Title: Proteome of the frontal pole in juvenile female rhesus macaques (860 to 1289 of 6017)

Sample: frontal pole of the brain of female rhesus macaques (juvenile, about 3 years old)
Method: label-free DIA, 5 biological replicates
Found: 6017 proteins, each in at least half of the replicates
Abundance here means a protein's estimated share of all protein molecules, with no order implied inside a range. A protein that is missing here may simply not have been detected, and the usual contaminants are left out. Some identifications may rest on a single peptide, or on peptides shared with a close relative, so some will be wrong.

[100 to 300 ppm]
A0A1D5Q0B2
A0A1D5Q150
A0A1D5Q3P3
A0A1D5Q5N4
A0A1D5QEL7
A0A1D5QJC4
A0A1D5QRL3
A0A1D5QST3
A0A1D5QTJ0
A0A1D5R071
A0A1D5R456
A0A1D5R9W4
A0A1D5RK31
A0A1D5RL54
ABHD10 – Palmitoyl-protein thioesterase ABHD10, mitochondrial [H9F4F9]
ACSF3 – Malonate--CoA ligase ACSF3, mitochondrial [A0A1D5R2V4]
AHSA1 – Activator of 90 kDa heat shock protein ATPase homolog 1 [A0A1D5QXA8]
ALDH1A1 – aldehyde dehydrogenase (NAD(+)) [F6YY71]
ALDH7A1 – Alpha-aminoadipic semialdehyde dehydrogenase [H9FV16]
ANP32A – Acidic leucine-rich nuclear phosphoprotein 32 family member [G7MY28]
AP3M2 – AP-3 complex subunit mu-2 [G7MZ72]
APOA1BP – NAD(P)H-hydrate epimerase [H9EWP4]
ARHGEF2 – Rho guanine nucleotide exchange factor 2 [F7BYT9]
BCAP31 – B-cell receptor-associated protein [F7ESN9]
BRI3BP – BRI3-binding protein [F7CM78]
CALB1 – Calbindin [G7MZQ9]
CHMP4B – Charged multivesicular body protein 4B [H9FPW6]
CYB5B – Cytochrome b5 type B [A0A1D5QKE2]
DBI – Acyl-CoA-binding protein [A0A1D5QD17]
DCTN3 – Dynactin subunit 3 [F7HC42]
DCXR – L-xylulose reductase [H9EWZ4]
DDX1 – ATP-dependent RNA helicase [A0A1D5R5R5]
DDX43 – RNA helicase [F7B8M1]
DMXL2 – Dmx like 2 [F6RS18]
ECI1 – Enoyl-CoA delta isomerase 1, mitochondrial [F6QGV0]
EFHD2 – EF-hand domain family member D2 [F6UUX9]
EGK_09507 – AFG3-like protein 2 [G7NK86]
EGK_12173 – Dynein light intermediate chain [G7MK02]
EGK_12185 – Programmed cell death 6-interacting protein [G7MK64]
EGK_19684 – DPY30 domain-containing protein 1 [G7N221]
EIF4H – Eukaryotic translation initiation factor 4H [F7HNN0]
ERF – [tau protein] kinase [F7GQ30]
F6WPP9
F6XFK1
F7ESL0
F7FGC5
F7G4X3
F7HKR1
F7HUG3
FABP7 – Fatty acid binding protein 7 [F6TB55]
FARSA – Phenylalanine--tRNA ligase alpha subunit [A0A1D5Q1V6]
FYN – Tyrosine-protein kinase [F7FVL2]
GLRX – Glutaredoxin-1 [F7GJV9]
GPHN – Gephyrin [H9FNK4]
GPX4 – Glutathione peroxidase [A0A1D5Q3A0]
HDHD2 – Haloacid dehalogenase-like hydrolase domain-containing protein 2 [H9EV26]
HEPACAM – Hepatic and glial cell adhesion molecule [H9ERB4]
HNRNPH3 – Heterogeneous nuclear ribonucleoprotein H3 isoform a [F6Y030]
I2CTI4
I2CYY2
KIF2A – Kinesin-like protein [A0A1D5QCA7]
LGALSL – Galectin [F6QMT0]
LOC720791 – Ribonuclease inhibitor [F7CA88]
LYNX1 – Ly-6/neurotoxin-like protein 1 [P0DP62]
MACROH2A1 – MacroH2A.1 histone [F7BA25]
MAG – Myelin-associated glycoprotein [I2CYC7]
NCEH1 – Neutral cholesterol ester hydrolase 1 [F6PMM4]
ND3 – NADH-ubiquinone oxidoreductase chain 3 [A0A088CEX5]
NEFH – Uncharacterized protein [F7G5S6]
PLPP3 – Phospholipid phosphatase 3 [F6WFB2]
PPP1R8 – Syntaxin-12 [F6V089]
PSMA5 – Proteasome subunit alpha type [I0FTI7]
PSMA7 – Proteasome subunit alpha type [H9FXA8]
RALA – small monomeric GTPase [F7GPM1]
RPL29 – 60S ribosomal protein L29 [F6QGB0]
RPL7 – Large ribosomal subunit protein uL30 [F7DC09]
RPS11 – Small ribosomal subunit protein uS17 [F6T7U9]
RPS13 – Small ribosomal subunit protein uS15 [F6Y9M4]
SAR1B – small monomeric GTPase [F7GU48]
SCAP – Sterol regulatory element-binding protein cleavage-activating protein [H9FRI8]
SCN2A – Sodium voltage-gated channel alpha subunit 2 [A0A1D5QCV1]
SELENBP1 – Methanethiol oxidase [H9FCH1]
SEPTIN9 – Septin 9 [G7NGZ3]
SLC25A10 – Mitochondrial dicarboxylate carrier [F7H0R4]
SNRPD2 – Small nuclear ribonucleoprotein Sm D2 [G7NMY8]
SNTA1 – Alpha-1-syntrophin [H9FYU3]
SRSF1 – Serine/arginine-rich splicing factor 1 [F6R520]
TFAM – Transcription factor A, mitochondrial [F7FXP0]
TPM1 – Tropomyosin alpha-1 chain isoform 4 [F7GV59]
VMA21 – Vacuolar ATPase assembly integral membrane protein VMA21 [F7FG76]
VPS29 – Vacuolar protein sorting-associated protein 29 [A0A1D5QIR8]
WFS1 – Wolframin [F6Z3A4]

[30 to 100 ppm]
A0A1D5Q473
A0A1D5Q4F5
A0A1D5Q6M9
A0A1D5Q6N8
A0A1D5Q9J1
A0A1D5QA62
A0A1D5QBF8
A0A1D5QBV0
A0A1D5QC08
A0A1D5QD48
A0A1D5QD87
A0A1D5QF56
A0A1D5QG32
A0A1D5QG35
A0A1D5QKU6
A0A1D5QL29
A0A1D5QMG1
A0A1D5QN23 – Low molecular weight phosphotyrosine protein phosphatase
A0A1D5QNQ0
A0A1D5QPV3
A0A1D5QQZ2
A0A1D5QZS0
A0A1D5R044
A0A1D5R0R4
A0A1D5R3A7
A0A1D5R6N7
A0A1D5R6T2
A0A1D5R9W7
A0A1D5RAS1
A0A1D5RBF7
A0A1D5RD87
A0A1D5REY6
A0A1D5RFA2
A0A1D5RG25
A0A1D5RJN2
A2M – Alpha-2-macroglobulin [H9EXK4]
ABI1 – Abl interactor 1 [F7C4B0]
ABLIM1 – Actin binding LIM protein 1 [F6YH63]
ABR – Active breakpoint cluster region-related protein [F7HGQ1]
ACAT2 – Acetyl-CoA acetyltransferase 2 [F6TAZ6]
ACLY – ATP-citrate synthase [A0A1D5QVG7]
ACO1 – Cytoplasmic aconitate hydratase [F7HA06]
ACTN2 – F-actin cross-linking protein [F6VRJ5]
AGL – Glycogen debranching enzyme [H9EVF1]
AHNAK – AHNAK nucleoprotein [F6S2X3]
AKAP5 – A-kinase anchoring protein 5 [A0A1D5QW76]
ALCAM – CD166 antigen [A0A1D5R7P2]
ALDH1B1 – aldehyde dehydrogenase (NAD(+)) [F7H5N9]
ALDH1L1 – 10-formyltetrahydrofolate dehydrogenase [A0A1D5QNH6]
ALDH9A1 – 4-trimethylaminobutyraldehyde dehydrogenase [G7MF77]
ANO1 – Anoctamin [A0A1D5Q642]
ANXA7 – Annexin [F6SLV6]
AP3B2 – AP-3 complex subunit beta [F6Y1H5]
APP – Amyloid-beta A4 protein [F7ELT5]
AQP4 – Aquaporin-4 [A0A1D5RFU8]
ARHGEF37 – Rho guanine nucleotide exchange factor 37 [F6U2Y2]
ARHGEF7 – Rho guanine nucleotide exchange factor 7 [F6Q7V7]
ARPC5 – Actin-related protein 2/3 complex subunit 5 [H9ETU5]
ASRGL1 – Isoaspartyl peptidase/L-asparaginase [F6SYY2]
ATP8A1 – Phospholipid-transporting ATPase [H9EM46]
BLVRA – Biliverdin reductase A [F7H4J1]
BLVRB – Flavin reductase (NADPH) [G7NLH4]
BRK1 – Protein BRICK1 [H9Z3A3]
BRSK1 – BR serine/threonine kinase 1 [H9EMW8]
BTK – Mitochondrial import inner membrane translocase subunit [F7BGN5]
C1QBP – Complement component 1 Q subcomponent-binding protein, mitochondrial [F7HPK9]
C1QC – Complement C1q C chain [F7HEL0]
CAB39L – Calcium binding protein 39 like [F6ZM32]
CACYBP – Calcyclin-binding protein [F7FP94]
CADPS2 – Calcium dependent secretion activator 2 [F7FAL2]
CASKIN1 – Caskin-1 [F6QHA2]
CDC37 – Hsp90 co-chaperone Cdc37 [A0A1D5RA77]
CDH2 – Cadherin-2 [F6WI86]
CDK17 – cyclin-dependent kinase [F7ATI3]
CHL1 – Neural cell adhesion molecule L1-like protein [H9FNY9]
CLASP2 – CLIP-associating protein 1 [A0A1D5QH76]
CMAS – N-acylneuraminate cytidylyltransferase [F7H7Q2]
CMPK1 – UMP-CMP kinase [F7H6T9]
CNTNAP2 – Contactin associated protein 2 [F6QIU9]
COL4A2 – Collagen type IV alpha 2 chain [F6X897]
CORO1B – Coronin [G7NBX7]
CORO2B – Coronin [A0A1D5QB73]
CPE – Carboxypeptidase E [F7FE30]
CRABP1 – Cellular retinoic acid binding protein 1 [F7HEV1]
CSDE1 – Cold shock domain-containing protein E1 [F6VGQ4]
CTNND1 – Catenin delta 1 [F6QHE6]
CXADR – CXADR Ig-like cell adhesion molecule [F7FY16]
DARS1 – Aspartate--tRNA ligase, cytoplasmic [G7NB00]
DBNL – Drebrin-like protein [H9FTE0]
DDB1 – DNA damage-binding protein 1 [G7ND21]
DGKA – Diacylglycerol kinase [F6ZHF9]
DGKB – Diacylglycerol kinase [H9FQL9]
DLGAP1 – DLG associated protein 1 [G7NKE1]
DLGAP3 – DLG associated protein 3 [F7ATM3]
DNAJB2 – DnaJ heat shock protein family (Hsp40) member B2 [F7H087]
DYNC2H1 – Cytoplasmic dynein 2 heavy chain 1 [F7DJS5]
EGK_00225 – Serine/threonine-protein kinase mTOR [G7MGU8]
EGK_00341 – Rap-GAP domain-containing protein [G7MHE9]
EGK_02860 – Ig-like domain-containing protein [G7N3E4]
EGK_03116 – NADH-cytochrome b5 reductase [G7N440]
EGK_04054 – diphosphoinositol-polyphosphate diphosphatase [G7N7Y6]
EGK_06292 – 26S proteasome regulatory subunit 6A [G7NDF7]
EGK_07387 – Tenascin [G7NG34]
EGK_08823 – Glycylpeptide N-tetradecanoyltransferase [G7NJ44]
EGK_09508 – Tubulin beta chain [G7NK87]
EGK_10413 – Peptidyl-prolyl cis-trans isomerase [G7NLF2]
EGK_11518 – MARVEL domain-containing protein [G7MKY6]
EGK_13962 – ADAM metallopeptidase domain 22 [G7MLY3]
EGK_13980 – Piccolo presynaptic cytomatrix protein [G7MLZ9]
EGK_14448 – Peptidyl-prolyl cis-trans isomerase [G7MQI6]
EGK_14818 – Ribosomal protein [F7AMQ7]
EGK_16363 – Delta-catenin [G7MUN5]
EGK_19529 – Putative G-protein coupled receptor 158 [G7N1R7]
EGK_19801 – RUN and FYVE domain-containing protein 2 [G7N2C6]
EGK_20021 – ADP-ribosylation factor-like protein 3 [G7N112]
EGK_21102 – Uncharacterized protein [G7NSL4]
EIF5A – Eukaryotic translation initiation factor 5A [A0A1D5Q0G5]
ELAVL4 – ELAV-like protein [A0A1D5Q626]
ELOA – Large ribosomal subunit protein uL5 [A0A1D5Q6E7]
ELOC – Elongin-C [G7MZK3]
ERC2 – ELKS/RAB6-interacting/CAST family member 2 [F7E3N0]
F6PU89
F6QQP0 – Ig-like domain-containing protein
F6R5H2
F6RSH7
F6SCE9
F6SI61
F6TSQ5
F6V489
F6VZB6 – Laminin G domain-containing protein
F6WIP3
F6X8A9
F6XR95
F6YH87
F6Z6Q9
F6ZCC4
F7BKZ5
F7C7H6
F7D9J7
F7E6U0
F7EHY7 – Proteasome assembly chaperone 2
F7FNK7 – 40S ribosomal protein S25
F7FYX9
F7G304
F7G7E5
F7GKI2
F7GSN5
F7H5B5
F7HCD8
F7HHF9 – 26S proteasome regulatory subunit 4
F7HKB4
FABP5 – Fatty acid binding protein 5 [F6YIY5]
FASN – Fatty acid synthase [F6PYE7]
FAU – FAU ubiquitin like and ribosomal protein S30 fusion [F6ZWF5]
FBXL16 – F-box/LRR-repeat protein 16 [F7CPY3]
FBXL2 – F-box and leucine rich repeat protein 2 [F7GGN8]
FBXO2 – F-box protein 2 [F7BAL8]
FIS1 – Claudin [F7CD22]
FKBP2 – peptidylprolyl isomerase [A0A1D5QSN2]
FKBP4 – peptidylprolyl isomerase [H9ERN7]
G7MS41
GABBR2 – Gamma-aminobutyric acid type B receptor subunit 2 [H9FCL7]
GABRB2 – Gamma-aminobutyric acid receptor subunit beta-2 [D1LYT2]
GAD2 – Glutamate decarboxylase 2 [A0A1D5QBA0]
GARS1 – Glycine--tRNA ligase [H9FSS9]
GAS7 – Growth arrest-specific protein 7 [I2CY04]
GBA1 – Glucosylceramidase [A0A1D5Q5T7]
GCN1 – 60S acidic ribosomal protein P0 [F7HRN7]
GIT1 – ARF GTPase-activating protein GIT1 isoform 1 [H9FTD4]
GNB4 – G protein subunit beta 4 [F6ZIZ9]
GNL1 – Guanine nucleotide-binding protein-like 1 [G7MRF1]
GPD1L – Glycerol-3-phosphate dehydrogenase [NAD(+)] [H9ET42]
GRIN1 – Glutamate receptor [F7GR67]
GRM2 – Metabotropic glutamate receptor 2 [F7H091]
GSTA4 – glutathione transferase [A0A1D5QV65]
GTF2F2 – General transcription factor IIF subunit 2 [H9ERZ5]
GUCY1B1 – Guanylate cyclase soluble subunit beta-1 [F7G5W3]
GUK1 – Guanylate kinase [F7GHX7]
H2AZ1 – Histone H2A [F7GXJ5]
H9EMG6
H9ERY2
H9FWY4
HACD3 – Very-long-chain (3R)-3-hydroxyacyl-CoA dehydratase [G7MXU9]
HCK – Tyrosine-protein kinase [F7H8A7]
HEBP1 – Heme-binding protein 1 [F6UQB6]
HGS – Hepatocyte growth factor-regulated tyrosine kinase substrate [F7EWU7]
HNMT – Histamine N-methyltransferase [F7EYX9]
HNRNPA0 – Heterogeneous nuclear ribonucleoprotein A0 [F7HKT8]
HNRNPM – Heterogeneous nuclear ribonucleoprotein M [F6ZI22]
HNRNPUL2 – Heterogeneous nuclear ribonucleoprotein U-like protein 2 [H9YV99]
HPCAL1 – Hippocalcin-like protein 1 [F6ZAW8]
HSP90AA1 – Heat shock protein HSP 90-alpha isoform 2 [H9F7Z4]
I2CUM6
I2CYV6
IARS2 – Isoleucine--tRNA ligase, mitochondrial [F7CVI4]
ILF2 – Interleukin enhancer-binding factor 2 [F7HGD2]
ILF3 – Interleukin enhancer binding factor 3 [F7FLC1]
ISCU – Iron-sulfur cluster assembly enzyme ISCU [A0A1D5RCM1]
IVD – Isovaleryl-CoA dehydrogenase, mitochondrial [A0A1D5QP50]
KCNAB2 – Voltage-gated potassium channel subunit beta-2 [H9Z2J9]
KLC2 – Kinesin light chain [F6YHS7]
LAP3 – Cytosol aminopeptidase [F6TQJ2]
LGI1 – Leucine-rich glioma-inactivated protein 1 [F7GS70]
LIN7C – Protein lin-7 homolog [F7DL15]
LINGO1 – Leucine rich repeat and Ig domain containing 1 [A0A1D5R8J7]
LNPK – Endoplasmic reticulum junction formation protein lunapark [A0A1D5R5A2]
LOC100424162 – IF rod domain-containing protein [F7ALR1]
LOC106999718 – 40S ribosomal protein S26 [F7HQQ4]
LOC704083 – Large ribosomal subunit protein uL22 [F6ZAZ3]
LOC706087 – 40S ribosomal protein S12 [F7HDP3]
LRP1 – Prolow-density lipoprotein receptor-related protein 1 [H9EMK7]
LRRC57 – Leucine-rich repeat-containing protein 57 [F7G5L7]
MAP2K4 – Dual specificity mitogen-activated protein kinase kinase 4 [A0A1D5QAU9]
MAP3K3 – mitogen-activated protein kinase kinase kinase [A0A1D5QJ66]
MAP4 – Microtubule-associated protein [I0FRR1]
MAT2A – S-adenosylmethionine synthase [H9FUH5]
MPP2 – MAGUK p55 scaffold protein 2 [A0A1D5Q5W1]
MPST – Sulfurtransferase [F7EJT9]
MRAS – Muscle RAS onco homolog [F7BXD0]
MRPS36 – 28S ribosomal protein S36, mitochondrial [H9YXX5]
MSN – Moesin [F6RKW0]
MTHFD1 – C-1-tetrahydrofolate synthase, cytoplasmic [A0A1D5QF17]
MTURN – Maturin [A0A1D5R831]
NACA – Nascent polypeptide associated complex subunit alpha [A0A1D5QEZ4]
NAP1L4 – Nucleosome assembly protein 1 like 4 [A0A1D5R076]
NAT10 – RNA cytidine acetyltransferase [A0A1D5Q9X7]
NCL – Nucleolin [H9H3Z4]
NDUFB1 – NADH dehydrogenase [ubiquinone] 1 beta subcomplex subunit 1 [F6XBM3]
NDUFB8 – NADH dehydrogenase [ubiquinone] 1 beta subcomplex subunit 8, mitochondrial [H9F2F5]
NPM1 – Nucleophosmin [F7AWJ2]
NRXN1 – Neurexin-1 [H9G1Z8]
NT5DC3 – 5'-nucleotidase domain containing 3 [F7HC19]
NUDC – Nuclear migration protein nudC [H9Z4J0]
NUDT3 – diphosphoinositol-polyphosphate diphosphatase [F7CRJ0]
NUMBL – NUMB like endocytic adaptor protein [F6Z2Y7]
OGDHL – 2-oxoglutarate dehydrogenase-like, mitochondrial [A0A1D5R128]
OGT – UDP-N-acetylglucosamine--peptide N-acetylglucosaminyltransferase 110 kDa subunit [H9G0W3]
PACS1 – Phosphofurin acidic cluster sorting protein 1 [I0FT91]
PADI2 – Protein-arginine deiminase [G7MH55]
PAFAH1B2 – Platelet-activating factor acetylhydrolase IB subunit alpha2 [F6WXP0]
PC – Pyruvate carboxylase [F6SC45]
PCDH1 – Protocadherin 1 [A0A1D5QHG9]
PCLO – Protein piccolo [F7HKA9]
PCYOX1 – Prenylcysteine oxidase 1 [F7HQU2]
PEA15 – Astrocytic phosphoprotein PEA-15 [G7ME67]
PEPD – Xaa-Pro dipeptidase [G7NLG9]
PGLS – 6-phosphogluconolactonase [H9FSJ0]
PGRMC2 – Membrane-associated progesterone receptor component 2 [H9F5N4]
PIP4K2B – 1-phosphatidylinositol-5-phosphate 4-kinase [F7EFB3]
PIP5K1C – Phosphatidylinositol-4-phosphate 5-kinase type-1 gamma isoform 2 [H9YWT2]
PITHD1 – PITH domain-containing protein 1 [F7CKL5]
PITPNM3 – PITPNM family member 3 [F7GVL5]
PLXNA1 – Plexin-A1 [A0A1D5RIA5]
PPA2 – Inorganic pyrophosphatase [F6PNA5]
PPFIA3 – Liprin-alpha-3 [G7NLM7]
PPP2R2A – Serine/threonine-protein phosphatase 2A 55 kDa regulatory subunit B [A0A1D5Q7K8]
PPP5C – Serine/threonine-protein phosphatase [F6XI05]
PRKCA – Protein kinase C [H9EMT3]
PRKCSH – Glucosidase 2 subunit beta [F7C6C6]
PROSC – Pyridoxal phosphate homeostasis protein [G7MZ36]
PRPS1 – Ribose-phosphate pyrophosphokinase 1 [H9FX80]
PRXL2A – Peroxiredoxin-like 2A [H9Z3J8]
PSMA3 – Proteasome subunit alpha type [A0A1D5RHS9]
PSMA4 – Proteasome subunit alpha type [A0A1D5QLV9]
PSMB7 – Proteasome subunit beta [F7E9M5]
PSMC2 – 26S proteasome regulatory subunit 7 [H9FXE8]
PSMC4 – 26S proteasome regulatory subunit 6B [F7HIL8]
PSMC5 – 26S proteasome regulatory subunit 8 [G7NJ84]
PSMD11 – 26S proteasome non-ATPase regulatory subunit 11 [G7NGU5]
PSMD2 – 26S proteasome non-ATPase regulatory subunit 2 [F6R1X3]
PTPN11 – Tyrosine-protein phosphatase non-receptor type [H9FXT1]
RAB18 – Ras-related protein Rab-18 [A0A1D5QMG4]
RAB1A – RAB1A, member RAS onco family [F7E770]
RAB4A – Ras-related protein Rab-4 [F7F8R4]
RALB – small monomeric GTPase [A0A1D5R129]
RANBP1 – Ran-specific GTPase-activating protein [F7GMJ1]
RAP2A – Ras-related protein Rap-2 [H9FBQ9]
RBMX – Heterogeneous nuclear ribonucleoprotein G isoform 1 [H9FV03]
RHEB – GTP-binding protein Rheb [F7H5C5]
RHOT1 – Mitochondrial Rho GTPase [H9ENC6]
ROCK2 – Rho-associated protein kinase [F6VT97]
ROGDI – Protein rogdi homolog [F7EM13]
RPL13 – 60S ribosomal protein L13 [F7ES75]
RPL23 – Large ribosomal subunit protein uL14 [A0A1D5R3G7]
RPL27 – 60S ribosomal protein L27 [F7GZ82]
RPL38 – Large ribosomal subunit protein eL38 [G7NGL5]
RPL5 – Large ribosomal subunit protein uL18 [A0A1D5R2X3]
RPL7A – 60S ribosomal protein L7a [F6ZCN6]
RPN1 – Dolichyl-diphosphooligosaccharide--protein glycosyltransferase subunit 1 [F7HFE5]
RPS16 – Small ribosomal subunit protein uS9 [F6T928]
RPS19 – Small ribosomal subunit protein eS19 [A0A1D5QAF4]
RPS8 – 40S ribosomal protein S8 [F7DV33]
RTRAF – RNA transcription, translation and transport factor protein [F7E9I3]
S100A6 – Protein S100 [F7DI51]
SARS1 – Serine--tRNA ligase, cytoplasmic [H9FY84]
SBF1 – SET binding factor 1 [F7EE55]
SCAMP1 – Secretory carrier-associated membrane protein [F7G220]
SCCPDH – Saccharopine dehydrogenase-like oxidoreductase [I0FIL6]
SCG2 – Secretogranin-2 [F6ZTY9]
SCN2B – Sodium channel regulatory subunit beta-2 [G7NCB5]
SEC22B – Vesicle-trafficking protein SEC22b [F7DJM1]
SERPINA1 – Alpha-1-antitrypsin [F6SEN6]
SEZ6 – Seizure protein 6 homolog isoform 1 [F7F6J3]
SFXN5 – Sidoreflexin [A0A1D5R390]
SGTA – Small glutamine-rich tetratricopeptide repeat-containing protein alpha [F7FGF5]
SHANK2 – SH3 and multiple ankyrin repeat domains 2 [A0A1D5R6R4]
SIRPA – Tyrosine-protein phosphatase non-receptor type substrate 1 [H9FQ76]
SLC32A1 – Vesicular inhibitory amino acid transporter [F7E8A5]
SLC44A2 – Choline transporter-like protein [F6RT28]
SRSF7 – Serine and arginine rich splicing factor 7 [F7GQT0]
SUGT1 – Protein SGT1 homolog [H9ERY9]
SVIP – Small VCP interacting protein [H9ENV2]
SYT7 – Synaptotagmin-7 [A0A1D5R586]
TBC1D24 – TBC1 domain family member 24 [F6TFP7]
TCEB2 – Elongin-B [I2CTS0]
TFG – Protein TFG isoform 1 [F7HHW2]
TIMM10 – Mitochondrial import inner membrane translocase subunit [F7BG44]
TIMM13 – Mitochondrial import inner membrane translocase subunit [F6R7Z6]
TIMM9 – Mitochondrial import inner membrane translocase subunit [F6VUA9]
TLN2 – Talin 2 [F7C628]
TMEM33 – Transmembrane protein 33 [F7H2H1]
TMX4 – Thioredoxin related transmembrane protein 4 [F7HDA1]
TOLLIP – Toll-interacting protein [A0A1D5RG89]
TPP2 – Tripeptidyl-peptidase 2 [F7FH37]
TRIM72 – RNA-binding protein FUS [F6T5U5]
TSC22D1 – TSC22 domain family protein 1 [H9ZEV3]
TTC17 – Tetratricopeptide repeat protein 17 [A0A1D5RBT9]
TUBA8 – Tubulin alpha chain [F6SAA0]
TXNDC17 – Thioredoxin domain-containing protein 17 [A0A1D5RCZ3]
UBE2K – Ubiquitin-conjugating enzyme E2 K [F6UEX6]
UBE2M – NEDD8-conjugating enzyme UBC12 [F6Z6D4]
USP14 – Ubiquitin carboxyl-terminal hydrolase [A0A1D5QG07]
VAT1 – Synaptic vesicle membrane protein VAT-1 homolog [Q3I1S1]
VPS26A – VPS26, retromer complex component A [H9EPD6]
VPS26B – VPS26, retromer complex component B [A0A1D5Q748]
XPNPEP1 – X-prolyl aminopeptidase 1 [F7DGY1]
XRCC6 – X-ray repair cross-complementing protein 6 [H9ET71]
ZNHIT6 – Box C/D snoRNA protein 1 [H9EX15]